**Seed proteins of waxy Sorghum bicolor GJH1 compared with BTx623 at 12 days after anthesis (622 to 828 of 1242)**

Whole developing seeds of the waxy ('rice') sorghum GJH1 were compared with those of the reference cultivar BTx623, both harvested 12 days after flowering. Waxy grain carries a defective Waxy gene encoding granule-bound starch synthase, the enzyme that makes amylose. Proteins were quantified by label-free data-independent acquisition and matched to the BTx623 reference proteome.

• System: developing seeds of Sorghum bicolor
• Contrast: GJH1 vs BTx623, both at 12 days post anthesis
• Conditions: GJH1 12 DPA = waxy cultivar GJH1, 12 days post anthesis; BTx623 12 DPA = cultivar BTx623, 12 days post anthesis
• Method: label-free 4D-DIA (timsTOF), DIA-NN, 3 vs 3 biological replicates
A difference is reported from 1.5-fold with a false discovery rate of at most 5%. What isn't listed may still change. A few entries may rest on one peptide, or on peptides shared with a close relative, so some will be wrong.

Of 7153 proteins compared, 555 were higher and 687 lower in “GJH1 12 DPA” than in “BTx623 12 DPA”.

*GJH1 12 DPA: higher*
• SORBI_3007G050000 (Tobamovirus multiplication protein 2A) [C5YHC9]  1.9×
• SORBI_3010G214900 (4-coumarate--CoA ligase) [C5Z783]  1.9×
• SORBI_3007G218800 (Caffeoyl-CoA O-methyltransferase) [C5YJA2]  1.9×
• SORBI_3001G173500 (DSBA-like thioredoxin domain-containing protein) [C5WT92]  1.9×
• SORBI_3003G069500 (4-hydroxy-4-methyl-2-oxoglutarate aldolase) [C5XPX9]  1.9×
• SORBI_3003G272500 (Ribosomal eL28/Mak16 domain-containing protein) [C5XHM7]  1.9×
• SORBI_3003G443400 (Glycerol-3-phosphate dehydrogenase [NAD(+)]) [C5XJD7]  1.9×
• SORBI_3003G230500 (Glucose-1-phosphate adenylyltransferase) [O48877]  1.9×
• SORBI_3010G016600 (Uncharacterized protein) [A0A194YGS6]  1.9×
• SORBI_3003G295600 (Uncharacterized protein) [C5XK37]  1.9×
• SORBI_3001G384100 (phosphoglycerate mutase (2,3-diphosphoglycerate-independent)) [C5X1N6]  1.9×
• SORBI_3005G129700 (Uncharacterized protein) [C5Y2W2]  1.9×
• SORBI_3004G142500 (SMP domain-containing protein) [C5Y163]  1.9×
• DHN2 (Dehydrin) [C5Y1C0]  1.9×
• SORBI_3003G338700 (Non-specific lipid-transfer protein) [C5XNA9]  1.9×
• SORBI_3001G243000 (HSF-type DNA-binding domain-containing protein) [C5X1F4]  1.9×
• SORBI_3010G212700 (Uncharacterized protein) [C5Z761]  1.9×
• SORBI_3007G083300 (Histone deacetylase interacting domain-containing protein) [A0A1Z5R9S1]  1.8×
• SORBI_3008G179500 (HMA domain-containing protein) [C5YSH7]  1.8×
• 12 (Obtusifoliol 14-alpha demethylase) [Q84YE6]  1.8×
• SORBI_3002G172700 (glucose-6-phosphate 1-epimerase) [C5X9W0]  1.8×
• SORBI_3004G152800 (3-oxoacyl-[acyl-carrier-protein] reductase) [C5XSJ4]  1.8×
• SORBI_3007G059200 (Uncharacterized protein) [A0A1Z5R9A7]  1.8×
• SORBI_3004G236300 (shikimate kinase) [A0A194YSF0]  1.8×
• SORBI_3001G194900 (Electron transfer flavoprotein-ubiquinone oxidoreductase) [A0A1B6QJW4]  1.8×
• SORBI_3007G152000 (Activator of Hsp90 ATPase AHSA1-like N-terminal domain-containing protein) [C5YM61]  1.8×
• SORBI_3002G050200 (Protein FATTY ACID EXPORT 1, chloroplastic) [C5XAF6]  1.8×
• SORBI_3002G078800 (Bifunctional inhibitor/plant lipid transfer protein/seed storage helical domain-containing protein) [C5XDD3]  1.8×
• SORBI_3004G259000 (Calponin-homology (CH) domain-containing protein) [C5XZU7]  1.8×
• SORBI_3006G204400 (Maltose excess protein 1-like, chloroplastic) [C5YF70]  1.8×
• SORBI_3006G105600 (ABC transporter B family member 19) [C5Y9T7]  1.8×
• SORBI_3007G181600 (Enoyl reductase (ER) domain-containing protein) [C5YH68]  1.8×
• SORBI_3008G000400 (GHMP kinase N-terminal domain-containing protein) [C5YPP6]  1.8×
• SORBI_3003G212500 (J domain-containing protein) [C5XQB2]  1.8×
• SORBI_3001G049200 (4-coumarate--CoA ligase) [A0A1Z5S4F6]  1.8×
• SORBI_3003G195300 (Late embryogenesis abundant protein LEA-2 subgroup domain-containing protein) [A0A1W0VY30]  1.8×
• SORBI_3005G211500 (Fibronectin type III-like domain-containing protein) [C5Y7J9]  1.8×
• SORBI_3003G271100 (Uncharacterized protein) [A0A1B6Q5L3]  1.8×
• SORBI_3004G141200 (Cytochrome P450 73A33) [C5Y145]  1.8×
• SORBI_3003G071901 (Metallothionein-like protein) [A0A1W0VW21]  1.8×
• SORBI_3002G266300 (Inositol-tetrakisphosphate 1-kinase 6) [C5X5H1]  1.8×
• SORBI_3002G312900 (protein-serine/threonine phosphatase) [C5X9C8]  1.8×
• SORBI_3002G370300 (Pectinesterase) [A0A1W0W7B3]  1.8×
• SORBI_3006G258700 (Ubiquinol oxidase) [C5YA20]  1.8×
• SORBI_3001G465700 (Bifunctional dethiobiotin synthetase/7,8-diamino-pelargonic acid aminotransferase, mitochondrial) [C5WTT1]  1.8×
• SORBI_3001G399900 (COBRA C-terminal domain-containing protein) [C5WML2]  1.8×
• 4B (Uncharacterized protein 4B) [Q84YF3]  1.8×
• SORBI_3003G270200 (Dehydrin) [A0A1B6Q5L6]  1.8×
• SORBI_3009G163900 (Uncharacterized protein) [C5YZA1]  1.8×
• SORBI_3002G327500 (Uncharacterized protein) [C5XAR8]  1.8×
• SORBI_3002G374600 (beta-ketoacyl-[acyl-carrier-protein] synthase I) [C5XE14]  1.8×
• SORBI_3001G429400 (WIBG Mago-binding domain-containing protein) [A0A1Z5SAD0]  1.8×
• SORBI_3001G502700 (WAT1-related protein) [C5WXW6]  1.8×
• SORBI_3001G304700 (Proline dehydrogenase) [A0A1B6QM18]  1.8×
• SORBI_3003G373100 (CRAL-TRIO domain-containing protein) [A0A1B6Q7A0]  1.8×
• SORBI_3002G371400 (Stress-response A/B barrel domain-containing protein) [A0A1B6QFH9]  1.8×
• SORBI_3010G241100 (Thaumatin-like protein) [C5Z8P0]  1.8×
• SORBI_3003G306200 (Hemimethylated DNA-binding domain-containing protein) [A0A1B6Q6A3]  1.8×
• SORBI_3002G249800 (Uncharacterized protein) [C5X4H2]  1.8×
• SORBI_3005G086000 (apyrase) [C5Y7T1]  1.7×
• SORBI_3003G422000 (Beta-1,3-glucanase) [C5XHS1]  1.7×
• SORBI_3001G371900 (Superoxide dismutase [Cu-Zn]) [A0A1B6QN96]  1.7×
• SORBI_3001G132400 (Plasma membrane ATPase) [A0A1B6QIU0]  1.7×
• SORBI_3001G395200 (Uncharacterized protein) [C5WMG4]  1.7×
• SORBI_3002G133100 (Arogenate dehydratase) [C5X5W2]  1.7×
• SORBI_3010G086200 (GRAM domain-containing protein) [A0A1W0VS19]  1.7×
• SORBI_3002G157100 (GrpE protein homolog) [C5X8B2]  1.7×
• SORBI_3002G281400 (DUF1279 domain-containing protein) [C5X6X5]  1.7×
• SORBI_3009G112900 (Complex 1 LYR protein domain-containing protein) [C5YWV5]  1.7×
• SORBI_3001G490950 (PIR2-like helical domain-containing protein) [A0A1Z5SB86]  1.7×
• SORBI_3001G217600 (Uncharacterized protein) [C5WYD8]  1.7×
• SORBI_3002G268800 (ArsA/GET3 Anion-transporting ATPase-like domain-containing protein) [C5X622]  1.7×
• SORBI_3010G089500 (Annexin) [C5Z6Y9]  1.7×
• SORBI_3003G150400 (Myb/SANT-like DNA-binding domain-containing protein) [A0A1B6Q3A7]  1.7×
• SORBI_3001G200700 (Uncharacterized protein) [A0A1B6QJX5]  1.7×
• SORBI_3007G169200 (EF-hand domain-containing protein) [C5YN75]  1.7×
• SORBI_3010G091900 (HVA22-like protein) [C5Z726]  1.7×
• SUSY2 (Sucrose synthase) [B9VAS9]  1.7×
• SORBI_3008G118700 (Uncharacterized protein) [C5YPE6]  1.7×
• SORBI_3001G417600 (ADF-H domain-containing protein) [C5WPD3]  1.7×
• SORBI_3004G146000 (Fructose-bisphosphate aldolase) [C5XRQ7]  1.7×
• SORBI_3002G351300 (Vacuolar protein sorting-associated protein 62) [C5XCE0]  1.7×
• SORBI_3003G365700 (Uncharacterized protein) [C5XQK6]  1.7×
• SORBI_3010G184100 (Uncharacterized protein) [C5Z5L9]  1.7×
• SORBI_3006G203900 (V-type proton ATPase subunit G) [C5YF66]  1.7×
• SORBI_3003G393900 (Fructose-bisphosphate aldolase) [C5XFH6]  1.7×
• SORBI_3006G102000 (Plastid lipid-associated protein/fibrillin conserved domain-containing protein) [C5Y9P8]  1.7×
• SORBI_3001G098000 (Inositol 3-kinase) [A0A1B6QI60]  1.7×
• SORBI_3002G121300 (Serine carboxypeptidase-like 19) [C5X515]  1.7×
• SORBI_3008G059900 (Dihydrolipoamide acetyltransferase component of pyruvate dehydrogenase complex) [A0A1Z5R4Y7]  1.7×
• SORBI_3004G321800 (Uncharacterized protein) [C5XTQ3]  1.7×
• SORBI_3006G053400 (Uncharacterized protein) [A0A1Z5RCE5]  1.7×
• SORBI_3010G030700 (NAD(+) diphosphatase) [C5Z3T0]  1.7×
• SORBI_3010G071900 (Probable cinnamyl alcohol dehydrogenase) [A0A1W0VRT6]  1.7×
• SORBI_3010G021100 (Peptidyl-prolyl cis-trans isomerase) [C5Z3A7]  1.7×
• SORBI_3006G030100 (Uncharacterized protein) [C5YD68]  1.7×
• SORBI_3001G243200 (Acireductone dioxygenase) [A0A1B6QKN8]  1.7×
• SORBI_3001G359700 (DUF679 domain membrane protein 2) [C5WYP8]  1.7×
• SORBI_3009G247900 (Water stress and hypersensitive response domain-containing protein) [C5YWI6]  1.7×
• SORBI_3005G211200 (TMEM205-like domain-containing protein) [C5Y7V1]  1.7×
• SORBI_3002G131000 (Heat shock protein 60) [C5X5T6]  1.7×
• SORBI_3007G105100 (mitogen-activated protein kinase kinase) [A0A1B6PH04]  1.7×
• SORBI_3001G081700 (DM2 domain-containing protein) [C5X052]  1.7×
• SORBI_3004G317300 (Uncharacterized protein) [C5XTK8]  1.7×

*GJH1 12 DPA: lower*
• SORBI_3001G301500 (Uncharacterized protein) [C5WSF9]  2.1×
• SORBI_3006G157600 (Thioredoxin domain-containing protein) [C5YCL3]  2.1×
• SORBI_3003G410900 (CRAL-TRIO domain-containing protein) [C5XGZ2]  2.1×
• SORBI_3001G008600 (Uncharacterized protein) [C5WS12]  2.1×
• SORBI_3001G324800 (Cystatin domain-containing protein) [C5WVG9]  2.1×
• rpl16 (Large ribosomal subunit protein uL16c) [A1E9W2]  2.1×
• SORBI_3001G465100 (AB hydrolase-1 domain-containing protein) [C5WTS6]  2.1×
• SORBI_3008G068850 (Uncharacterized protein) [A0A1Z5R698]  2.1×
• SORBI_3006G264201 (Chlorophyll a-b binding protein, chloroplastic) [A0A1Z5RFN9]  2.1×
• SORBI_3001G216400 (Flotillin-like) [C5WYC5]  2.1×
• SORBI_3005G143100 (AB hydrolase-1 domain-containing protein) [A0A1B6PSG4]  2.1×
• SORBI_3001G453200 (3-ketoacyl-CoA synthase) [C5WSP8]  2.1×
• SORBI_3005G087000 (Chlorophyll a-b binding protein, chloroplastic) [C5Y7U2]  2.1×
• SORBI_3010G112700 (NHL repeat-containing protein) [C5Z8F9]  2.1×
• SORBI_3005G079300 (Terpene synthase) [C5Y793]  2.1×
• SORBI_3006G070298 (Cell wall invertase) [A0A125QUG5]  2.1×
• SORBI_3002G056300 (H15 domain-containing protein) [C5XB54]  2.1×
• SORBI_3007G043000 (Factor of DNA methylation 1-5/IDN2 domain-containing protein) [A0A1B6PFH4]  2.1×
• SORBI_3003G017800 (DJ-1/PfpI domain-containing protein) [A0A1W0VVG1]  2.1×
• SORBI_3002G078600 (Bifunctional inhibitor/plant lipid transfer protein/seed storage helical domain-containing protein) [A0A1W0W2W0]  2.1×
• SORBI_3010G094800 (Glycine-rich protein) [C5Z7E6]  2×
• SORBI_3002G352401 (Uncharacterized protein) [A0A109ND26]  2×
• rpl20 (Large ribosomal subunit protein bL20c) [A1E9U7]  2×
• SORBI_3009G131500 (Uncharacterized protein) [C5YXN5]  2×
• SORBI_3002G194600 (Vacuolar iron transporter) [C5XC44]  2×
• SORBI_3001G527000 (PsbP C-terminal domain-containing protein) [A0A1Z5SC76]  2×
• SORBI_3003G393800 (30S ribosomal protein S31, chloroplastic) [C5XFH5]  2×
• SORBI_3004G137900 (Actin associated protein) [A0A1Z5RMU3]  2×
• SORBI_3005G064400 (Peptidase A1 domain-containing protein) [C5Y684]  2×
• SORBI_3001G123300 (Uncharacterized protein) [A0A1B6QIM7]  2×
• SORBI_3006G115000 (Small nuclear ribonucleoprotein Sm D1) [A0A1B6PLH0]  2×
• SORBI_3003G360700 (Phospholipid/glycerol acyltransferase domain-containing protein) [C5XQF6]  2×
• SORBI_3001G461700 (methionine--tRNA ligase) [C5WTP7]  2×
• SORBI_3003G342600 (ALOG domain-containing protein) [C5XNY2]  2×
• SORBI_3006G106200 (Uncharacterized protein) [C5Y9U1]  2×
• SORBI_3009G131100 (BI1-like protein) [A0A1B6P870]  2×
• SORBI_3001G125800 (Lipoxygenase) [C5WNU8]  2×
• psaA (Photosystem I P700 chlorophyll a apoprotein A1) [Q9T2L6]  2×
• SORBI_3003G359900 (C2 domain-containing protein) [A0A1B6Q736]  2×
• SORBI_3001G528100 (Peroxidase) [C5X0X1]  2×
• SORBI_3007G157300 (NAD(P)-binding domain-containing protein) [C5YMB7]  2×
• SORBI_3010G255600 (Maintenance of Photosystem II under High light 2 C-terminal domain-containing protein) [C5Z9A2]  2×
• SORBI_3006G075000 (Late embryogenesis abundant protein LEA-2 subgroup domain-containing protein) [C5YGA6]  2×
• SORBI_3003G246400 (Ribosomal protein L7/L12 C-terminal domain-containing protein) [C5XFW9]  2×
• SORBI_3005G164700 (H/ACA ribonucleoprotein complex subunit) [C5Y4Z6]  2×
• SORBI_3004G335800 (Large ribosomal subunit protein bL9c) [C5XV43]  2×
• SORBI_3006G147600 (low-specificity L-threonine aldolase) [A0A1B6PM26]  2×
• SORBI_3001G527100 (Large ribosomal subunit protein uL11c) [C5X0W2]  2×
• SORBI_3009G001900 (Uncharacterized protein) [C5YXY7]  2×
• SORBI_3007G164000 (ABC transporter domain-containing protein) [C5YMS9]  2×
• SORBI_3002G052700 (peptidylprolyl isomerase) [C5XB10]  2×
• SORBI_3004G351400 (Uncharacterized protein) [C5XWK7]  2×
• SORBI_3001G186100 (RRM domain-containing protein) [A0A1Z5S6A0]  2×
• SORBI_3003G138200 (Non-haem dioxygenase N-terminal domain-containing protein) [A0A1W0VX97]  2×
• SORBI_3001G542100 (Uncharacterized protein) [A0A1B6QR67]  2×
• k2b (Beta-kafirin) [C5YXY4]  2×
• SORBI_3008G066100 (NAD-dependent epimerase/dehydratase domain-containing protein) [C5YTC0]  2×
• SORBI_3003G411100 (Omega-hydroxypalmitate O-feruloyl transferase) [A0A1B6Q7Y5]  2×
• SORBI_3007G029100 (N-acetyl-D-glucosamine kinase) [C5YMX3]  2×
• psbA (Photosystem II protein D1) [A1E9Q4]  2×
• SORBI_3002G021132 (Phytosulfokine) [A0A1W0W208]  2×
• SORBI_3001G391400 (Small ribosomal subunit protein bS1c) [C5X1V3]  2×
• SORBI_3001G346700 (Calcineurin-like phosphoesterase domain-containing protein) [A0A1Z5S961]  2×
• SORBI_3007G170900 (Histidine-containing phosphotransfer protein) [C5YN90]  2×
• SORBI_3008G039900 (Glycine cleavage system P protein) [C5YS41]  2×
• SORBI_3005G196400 (Knottins-like domain-containing protein) [A0A1B6PTK8]  2×
• SORBI_3002G352100 (Chlorophyll a-b binding protein, chloroplastic) [A0A1B6QF49]  2×
• SORBI_3002G010700 (Peroxidase) [C5X7B5]  2×
• SORBI_3005G056400 (Fructose-bisphosphate aldolase) [C5Y5Q8]  2×
• SORBI_3001G368500 (Large ribosomal subunit protein uL6c) [C5WZQ4]  2×
• SORBI_3009G199200 (folate gamma-glutamyl hydrolase) [C5Z191]  2×
• SORBI_3004G085800 (Peptidase C14 caspase domain-containing protein) [A0A194YNF2]  2×
• SORBI_3007G118400 (Cytochrome b5 heme-binding domain-containing protein) [C5YKM1]  2×
• rps19 (Small ribosomal subunit protein uS19c) [A1E9Q3]  2×
• SORBI_3003G431100 (Glycosyltransferase 61 catalytic domain-containing protein) [C5XII5]  2×
• SORBI_3004G255000 (Peptidase A1 domain-containing protein) [C5XZR3]  2×
• SORBI_3006G070564 (Cell wall invertase) [C5YFW1]  2×
• SORBI_3006G249400 (Glutamine synthetase) [A0A1B6PNS7]  1.9×
• SORBI_3002G152800 (Small ribosomal subunit protein cS22) [C5X861]  1.9×
• SORBI_3007G185100 (peptidylprolyl isomerase) [C5YHA0]  1.9×
• SORBI_3006G120800 (Uncharacterized protein) [A0A1Z5RDG6]  1.9×
• SORBI_3002G231600 (Glutathione S-transferase) [C5X303]  1.9×
• SORBI_3004G019600 (Histone deacetylase complex subunit SAP18) [C5XT16]  1.9×
• psbD (Photosystem II D2 protein) [A1E9Q9]  1.9×
• SORBI_3003G365200 (DUF7148 domain-containing protein) [C5XQK1]  1.9×
• SORBI_3005G229000 (RRM domain-containing protein) [C5Y8K9]  1.9×
• SORBI_3001G203000 (Thylakoid lumenal 17.4 kDa protein, chloroplastic) [C5WWF4]  1.9×
• SORBI_3002G116000 (Starch synthase, chloroplastic/amyloplastic) [A4ZVI4]  1.9×
• SORBI_3007G046800 (Knottin scorpion toxin-like domain-containing protein) [A0A1B6PFL0]  1.9×
• SORBI_3001G300400 (Uncharacterized protein) [C5WSE5]  1.9×
• SORBI_3008G106700 (NmrA-like domain-containing protein) [A0A1B6PCX7]  1.9×
• SORBI_3009G172500 (alanine--glyoxylate transaminase) [C5YZR0]  1.9×
• SORBI_3001G425400 (Fructose-1,6-bisphosphatase, chloroplastic) [A0A1B6QP66]  1.9×
• SORBI_3008G030900 (Non-specific lipid-transfer protein) [C5YRL2]  1.9×
• SORBI_3008G067100 (thiamine phosphate synthase) [A0A1Z5R530]  1.9×
• SORBI_3003G363300 (AB hydrolase-1 domain-containing protein) [C5XQI2]  1.9×
• psbE (Cytochrome b559 subunit alpha) [A1E9U1]  1.9×
• SORBI_3004G188000 (Histone H3) [A0A194YQQ1]  1.9×
• SORBI_3008G109600 (Fe2OG dioxygenase domain-containing protein) [C5YP38]  1.9×
• SORBI_3006G204000 (Plant heme peroxidase family profile domain-containing protein) [A0A1B6PMT8]  1.9×
• SORBI_3006G248300 (Lipoxygenase) [A0A1B6PNR0]  1.9×
• SORBI_3003G206600 (Btz domain-containing protein) [C5XPM3]  1.9×
• SORBI_3006G163600 (Myb-like domain-containing protein) [A0A1Z5REB2]  1.9×